## B4DRS6 (Sideroflexin) in Homo sapiens

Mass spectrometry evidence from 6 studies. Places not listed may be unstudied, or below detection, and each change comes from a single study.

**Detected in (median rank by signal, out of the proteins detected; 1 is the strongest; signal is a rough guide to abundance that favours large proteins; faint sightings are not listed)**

* craniopharyngioma — no. 600 of 5300 (1 study)
* hTERT-BJ-5ta fibroblasts — no. 810 of 2300 (1 study)
* T24 cells — no. 1500 of 5700 (1 study)
* coronary artery smooth muscle cells — no. 1300 of 3600 (2 studies, 960 to 1600)

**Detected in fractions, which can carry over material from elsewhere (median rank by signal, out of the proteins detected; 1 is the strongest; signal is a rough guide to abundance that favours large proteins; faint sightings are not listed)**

* monocyte-derived macrophages, cell surface — no. 210 of 890 (1 study)